**Uncharacterized protein (TGGT1_264770), Toxoplasma gondii**

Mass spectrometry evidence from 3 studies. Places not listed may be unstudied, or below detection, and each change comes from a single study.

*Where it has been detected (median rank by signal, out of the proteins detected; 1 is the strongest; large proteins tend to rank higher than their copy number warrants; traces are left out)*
tachyzoites [no. 1400 of 4800 (2 studies, 1400 to 1500)]

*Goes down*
iron depletion (deferoxamine) vs control, in Toxoplasma gondii GT1 tachyzoites purified from infected human foreskin fibroblast cultures: 2.2-fold (n=3)
1% oxygen vs 21% oxygen, in parasites with wild-type TgPRO, in Toxoplasma gondii tachyzoites (RH dKU80 background) complemented with TgPRO, grown in human fibroblasts and isolated: 1.5-fold (n=3)